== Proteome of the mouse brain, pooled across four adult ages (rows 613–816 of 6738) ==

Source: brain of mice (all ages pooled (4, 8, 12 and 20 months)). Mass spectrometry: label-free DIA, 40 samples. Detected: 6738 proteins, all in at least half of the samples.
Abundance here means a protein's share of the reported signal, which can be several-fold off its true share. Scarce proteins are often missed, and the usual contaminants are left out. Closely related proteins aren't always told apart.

Hpcal1: 230 ppm; Gad1: 230 ppm; Tomm22: 230 ppm; Dlg4: 230 ppm; Cadm4: 230 ppm; Rpl6: 230 ppm; Psmb1: 230 ppm; Hepacam: 230 ppm; Rpl12: 230 ppm; Rph3a: 230 ppm; Rps8: 230 ppm; Cct7: 230 ppm; Rack1: 230 ppm; Hdhd2: 230 ppm; Asrgl1: 230 ppm.
Psmb2: 230 ppm; Slc32a1: 230 ppm; H2az1/H2az2: 230 ppm; Dynlrb1: 220 ppm; Psmc1: 220 ppm; Hnrnpa1: 220 ppm; Srp19: 220 ppm; Plec: 220 ppm; Ptpa: 220 ppm; Ctsd: 220 ppm; Npepps: 220 ppm; Crip2: 220 ppm; Pld3: 220 ppm; Ndufa11: 220 ppm; Adk: 220 ppm.
Hprt1: 220 ppm; Ap1b1: 220 ppm; Itpr1: 220 ppm; Ncald: 220 ppm; Fkbp2: 220 ppm; Matr3: 220 ppm; Ppp3cb: 220 ppm; Slc2a1: 220 ppm; Pygm: 220 ppm; Rpl14: 220 ppm; Tpm3: 220 ppm; Gnaz: 210 ppm; Adh5: 210 ppm; Rpl31: 210 ppm; Rplp0: 210 ppm.
Slc2a3: 210 ppm; Hnrnph2: 210 ppm; Gpd1l: 210 ppm; Mtpn: 210 ppm; Ndufb5: 210 ppm; Tcp1: 210 ppm; Ca4: 210 ppm; Rps5: 210 ppm; Cyb5b: 210 ppm; Psip1: 210 ppm; Diras2: 210 ppm; Rpl27a: 210 ppm; Tmem65: 210 ppm; Eif4h: 210 ppm; Pgm1: 210 ppm.
Myl12b: 210 ppm; Aldh6a1: 210 ppm; Rps28: 210 ppm; Ranbp1: 210 ppm; Septin8: 210 ppm; Cd47: 200 ppm; Adam23: 200 ppm; Hadha: 200 ppm; Psma6: 200 ppm; Csrp1: 200 ppm; Rpl10a: 200 ppm; Dnaja2: 200 ppm; Gna11: 200 ppm; Lmna: 200 ppm; Kpnb1: 200 ppm.
Cd200: 200 ppm; Cct6a: 200 ppm; Mtnd1: 200 ppm; Dpysl4: 200 ppm; Ppp1cb: 200 ppm; Fus: 200 ppm; Rab5a: 200 ppm; Rpl21: 200 ppm; Acad9: 200 ppm; Pcp4l1: 200 ppm; Psma4: 200 ppm; Sec23a: 200 ppm; Grhpr: 200 ppm; Rpl35a: 200 ppm; Rpl13a: 200 ppm.
Dnm3: 200 ppm; Lancl2: 200 ppm; Dbn1: 190 ppm; Tecr: 190 ppm; Rps21: 190 ppm; Rps3a: 190 ppm; Gria2: 190 ppm; Sntb2: 190 ppm; Samm50: 190 ppm; Kcnab2: 190 ppm; Acly: 190 ppm; Rpl30: 190 ppm; Rpl34: 190 ppm; Sh3glb2: 190 ppm; Gja1: 190 ppm.
Ndufab1: 190 ppm; Mpc1: 190 ppm; Sccpdh: 190 ppm; Rufy3: 190 ppm; Psma3: 190 ppm; Arl6ip5: 190 ppm; Vamp1: 190 ppm; Gphn: 190 ppm; Rps6: 190 ppm; Tom1l2: 190 ppm; Rpl32: 190 ppm; Hsd17b10: 190 ppm; Hsph1: 190 ppm; Cfl2: 190 ppm; Rps16: 190 ppm.
Sumo2: 190 ppm; Acsl6: 190 ppm; Syngap1: 190 ppm; Ctnnb1: 190 ppm; Prkar1a: 180 ppm; Ubl5: 180 ppm; Mars1: 180 ppm; Lgi1: 180 ppm; Ppp2ca: 180 ppm; Pcp2: 180 ppm; Cntnap1: 180 ppm; Srsf5: 180 ppm; Cap2: 180 ppm; Atl1: 180 ppm; Sfxn1: 180 ppm.
Nedd8: 180 ppm; Mtnd5: 180 ppm; Cuta: 180 ppm; Epb41l2: 180 ppm; Mtco1: 180 ppm; Anxa6: 180 ppm; Zfyve1: 180 ppm; Endod1: 180 ppm; Rgs6: 180 ppm; Letm1: 180 ppm; Pdhx: 180 ppm; Ube2m: 180 ppm; Ehd3: 180 ppm; Clasp2: 180 ppm; Bpnt1: 180 ppm.
Map4: 180 ppm; Rpl8: 180 ppm; Hnrnpa0: 180 ppm; Cndp2: 180 ppm; Dnajc5: 180 ppm; Bsn: 180 ppm; Rad23b: 180 ppm; Cct5: 180 ppm; Nckap1: 180 ppm; Kcna1: 180 ppm; Rpl4: 180 ppm; Ppp1r1b: 180 ppm; Cct4: 180 ppm; Rpl18a: 170 ppm; Nsfl1c: 170 ppm.
Chchd3: 170 ppm; Dclk1: 170 ppm; Cdipt: 170 ppm; Nherf1: 170 ppm; Vapa: 170 ppm; Hp1bp3: 170 ppm; Gnb5: 170 ppm; Vps26b: 170 ppm; Ivd: 170 ppm; Lypla2: 170 ppm; Psd3: 170 ppm; Vat1l: 170 ppm; Hnrnpm: 170 ppm; Vapb: 170 ppm; Syt2: 170 ppm.
Rpl7a: 170 ppm; Pgp: 170 ppm; Gmfb: 170 ppm; Rpl11: 170 ppm; Fasn: 170 ppm; Dlg1: 170 ppm; Sdhd: 170 ppm; Tollip: 170 ppm; Nono: 170 ppm; Scg2: 170 ppm; Ddx39b: 170 ppm; Ola1: 170 ppm; Prrt2: 170 ppm; Fxyd7: 170 ppm; Tmod2: 170 ppm.
Plcb1: 170 ppm; Nrcam: 170 ppm; Tst: 170 ppm; Rpl36: 170 ppm; Atp2b3: 170 ppm; Pabpc1: 170 ppm; Rab18: 170 ppm; Gng5: 170 ppm; Rps12: 170 ppm.